## Proteins co-immunoprecipitated with the nuclear pore protein TPR from E16.5 mouse foetal testes

TPR is a large coiled-coil protein of the nuclear pore basket that keeps heterochromatin away from the nuclear pores. In male foetal germ cells undergoing piRNA-directed de novo DNA methylation, TPR is also found throughout the nucleoplasm. Here TPR was immunoprecipitated with an anti-TPR antibody from pooled wild-type E16.5 mouse foetal testes and compared with a control rabbit serum pull-down.

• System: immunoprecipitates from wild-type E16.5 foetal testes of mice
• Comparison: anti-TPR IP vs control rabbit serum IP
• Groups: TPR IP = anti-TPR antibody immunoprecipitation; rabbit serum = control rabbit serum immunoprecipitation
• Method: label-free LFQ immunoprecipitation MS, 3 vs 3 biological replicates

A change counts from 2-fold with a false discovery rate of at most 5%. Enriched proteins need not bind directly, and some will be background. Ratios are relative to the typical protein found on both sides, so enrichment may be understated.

Of 553 proteins tested, 85 were enriched.

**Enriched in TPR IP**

| Gene or accession | Protein id | Protein name | Fold | q |
| --- | --- | --- | --- | --- |
| Tpr | Q7M739 | Nucleoprotein TPR | 30000x | 6e-05 |
| Eif3a | P23116 | Eukaryotic translation initiation factor 3 subunit A | 10x | 0.006 |
| Snrnp200 | Q6P4T2 | U5 small nuclear ribonucleoprotein 200 kDa helicase | 6.3x | 0.0008 |
| Alyref | O08583 | THO complex subunit 4 | 3.9x | 0.001 |
| Mest | Q07646 | Mesoderm-specific transcript protein | 3.8x | 0.01 |
| Ppp1ca | P62137 | Serine/threonine-protein phosphatase PP1-alpha catalytic subunit | 3.8x | 0.002 |
| Q8K1F1 | Q8K1F1 | Anti-VIPase light chain variable region | 3.7x | 0.001 |
| X5J5P9 | X5J5P9 | IgG1 heavy chain VDJ region | 3.7x | 0.004 |
| scFv 6H8 | Q7TQM2 | ScFv 6H8 protein | 3.7x | 0.0002 |
| Igkv3-1 | A0A075B5P1 | Immunoglobulin kappa variable 3-1 | 3.6x | 0.006 |
| Prpf8 | Q99PV0 | Pre-mRNA-processing-splicing factor 8 | 3.5x | 0.001 |
| Ighv1-78 | A0A075B674 | Immunoglobulin heavy variable 1-78 | 3.5x | 0.002 |
| Ighv5-6 | Q920E7 | Pterin-mimicking anti-idiotope heavy chain variable region | 3.5x | 0.01 |
| Igkv4-53 | A0A075B677 | Immunoglobulin kappa variable 4-53 | 3.5x | 0.008 |
| Ighv9-3 | A0A0B4J1J5 | Immunoglobulin heavy variable V9-3 | 3.4x | 0.008 |
| H3c2 | P84228 | Histone H3.2 | 3.4x | 0.01 |
| P01757 | P01757 | Ig heavy chain V region J558 | 3.3x | 0.0002 |
| Hsd17b12 | O70503 | Very-long-chain 3-oxoacyl-CoA reductase | 3.3x | 0.002 |
| Ap3m1 | Q9JKC8 | AP-3 complex subunit mu-1 | 3.3x | 0.0005 |
| Mogs | Q80UM7 | Mannosyl-oligosaccharide glucosidase | 3.2x | 0.005 |
| P01645 | P01645 | Ig kappa chain V-V region HP 93G7 | 3.2x | 8e-05 |
| Rpsa | P14206 | Small ribosomal subunit protein uS2 | 3.1x | 0.01 |
| Magoh/Magohb | P61327 | Protein mago nashi homolog | 3.1x | 0.004 |
| Cdc5l | Q6A068 | Cell division cycle 5-like protein | 3x | 0.005 |
| LC | A0A0U5BC76 | MAb 6H10 light chain | 3x | 0.002 |
| Igkv4-58 | P01680 | Ig kappa chain V-IV region S107B | 2.9x | 0.007 |
| P01798 | P01798 | Ig heavy chain V-III region E109 | 2.9x | 0.006 |
| Eprs1 | Q8CGC7 | Bifunctional glutamate/proline--tRNA ligase | 2.9x | 0.02 |
| Igh-VJ558 | Q99KA4 | Igh protein | 2.9x | 0.01 |
| Ddx4 | Q61496 | ATP-dependent RNA helicase DDX4 | 2.8x | 0.01 |
| Igkv6-15 | A0A140T8M5 | Immunoglobulin kappa variable 6-15 | 2.8x | 0.0009 |
| Ighg2b | P01867 | Immunoglobulin heavy constant gamma 2B | 2.8x | 0.002 |
| Ighv1-18 | A0A0A6YXN4 | Immunoglobulin heavy variable V1-18 | 2.7x | 0.002 |
| Eif3g | Q9Z1D1 | Eukaryotic translation initiation factor 3 subunit G | 2.6x | 0.01 |
| Hsd17b4 | P51660 | Peroxisomal multifunctional enzyme type 2 | 2.6x | 0.008 |
| Sfrp1 | Q8C4U3 | Secreted frizzled-related protein 1 | 2.6x | 0.005 |
| Igkv5-43 | A0A0B4J1J2 | Immunoglobulin kappa chain variable 5-43 | 2.6x | 0.003 |
| Tra2b | P62996 | Transformer-2 protein homolog beta | 2.5x | 0.005 |
| P01678 | P01678 | Ig kappa chain V-VI region SAPC 10 | 2.5x | 0.02 |
| Q7TS98 | Q7TS98 | Anti-colorectal carcinoma light chain | 2.5x | 0.0008 |
| Igkv5-39 | A0A075B5M7 | Immunoglobulin kappa variable 5-39 | 2.5x | 0.004 |
| Iglc2 | P01844 | Ig lambda-2 chain C region | 2.5x | 0.002 |
| P18527 | P18527 | Ig heavy chain V region 914 | 2.5x | 0.001 |
| Spin1 | Q61142 | Spindlin-1 | 2.5x | 0.02 |
| Igkv9-124 | A0A075B5K2 | Immunoglobulin kappa chain variable 9-124 | 2.5x | 0.002 |
| Ighg2a | A0A0A6YY53 |  | 2.4x | 0.002 |
| X5J4R7 | X5J4R7 | IgM heavy chain VDJ region | 2.4x | 0.001 |
| Mb21d2 | Q8C525 | Nucleotidyltransferase MB21D2 | 2.3x | 0.002 |
| RTRAF | Q9CQE8 | RNA transcription, translation and transport factor protein | 2.2x | 0.02 |
| Ruvbl2 | Q9WTM5 | RuvB-like 2 | 2.2x | 0.004 |
| Nono | Q99K48 | Non-POU domain-containing octamer-binding protein | 2.2x | 0.05 |
| Igkv1-135 | A0A0B4J1H7 | Immunoglobulin kappa variable 1-135 | 2.1x | 0.004 |
| Afg2a | Q3UMC0 | ATPase family gene 2 protein homolog A | 2.1x | 0.03 |
| Pabpn1 | Q8CCS6 | Polyadenylate-binding protein 2 | 2.1x | 0.03 |
| Iqgap1 | Q9JKF1 | Ras GTPase-activating-like protein IQGAP1 | 2x | 0.009 |
| Ighv13-2 | A0A087WPN7 | Immunoglobulin heavy variable 13-2 | 2x | 0.01 |
| Ighv1-72 | P06328 | Ig heavy chain V region 1-72 | 2x | 0.03 |
| Atp5po | Q9DB20 | ATP synthase peripheral stalk subunit OSCP, mitochondrial | 2x | 0.01 |
| Igkv6-17 | P01633 | Immunoglobulin kappa chain variable 6-17 | 2x | 0.003 |

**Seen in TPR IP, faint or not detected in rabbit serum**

| Gene | Accession | Protein | Replicates detected |
| --- | --- | --- | --- |
| Snrpe | P62305 | Small nuclear ribonucleoprotein E | 3/3 |
| env | P10404 | MLV-related proviral Env polyprotein | 3/3 |
| Cop1 | Q9R1A8 | E3 ubiquitin-protein ligase COP1 | 3/3 |
| S100pbp | Q9D5K4 | S100P-binding protein | 3/3 |
| Spocd1 | B1ASB6 | SPOC domain-containing protein 1 | 3/3 |
| Tnpo1 | Q8BFY9 | Transportin-1 | 3/3 |
| Zc3hc1 | Q80YV2 | Zinc finger C3HC-type protein 1 | 3/3 |
| Skic8 | Q9ERF3 | Superkiller complex protein 8 | 3/3 |
| Actl6a | Q9Z2N8 | Actin-like protein 6A | 3/3 |
| Pced1b | Q8BGX1 | PC-esterase domain-containing protein 1B | 3/3 |
| Igkv6-23 | A0A140T8N5 | Immunoglobulin kappa variable 6-23 | 3/3 |
| Slx9 | P58468 | Ribosome biogenesis protein SLX9 homolog | 3/3 |
| Macroh2a1 | Q9QZQ8 | Core histone macro-H2A.1 | 3/3 |
| Gtf2i | Q9ESZ8 | General transcription factor II-I | 3/3 |
| Agk | Q9ESW4 | Acylglycerol kinase, mitochondrial | 3/3 |
| Sf3a1 | Q8K4Z5 | Splicing factor 3A subunit 1 | 3/3 |
| Mad1l1 | Q9WTX8 | Mitotic spindle assembly checkpoint protein MAD1 | 3/3 |
| Nop56 | Q9D6Z1 | Nucleolar protein 56 | 3/3 |
| Nup205 | B9EJ54 | Nucleoporin 205 | 3/3 |
| Aldh18a1 | Q9Z110 | Delta-1-pyrroline-5-carboxylate synthase | 3/3 |
| X5J4I8 | X5J4I8 | IgG1 heavy chain VDJ region | 3/3 |
| Ighv1-61 | P01749 | Ig heavy chain V region 3 | 3/3 |
| Mark2 | Q05512 | Serine/threonine-protein kinase MARK2 | 3/3 |
| Elp1 | Q7TT37 | Elongator complex protein 1 | 3/3 |
| Iglv3 | A0A0B4J1K5 | Immunoglobulin lambda variable 3 | 3/3 |
| Sart1 | Q9Z315 | U4/U6.U5 tri-snRNP-associated protein 1 | 3/3 |

Besides TPR itself, the pull-down recovers the piRNA pathway factors SPOCD1 and SPIN1. It also recovers proteins linked to the nuclear pore and mRNA export, such as ZC3HC1, transportin-1 and ALYREF, along with splicing factors. Foetal testis lysate includes somatic cells, so not every partner need come from germ cells.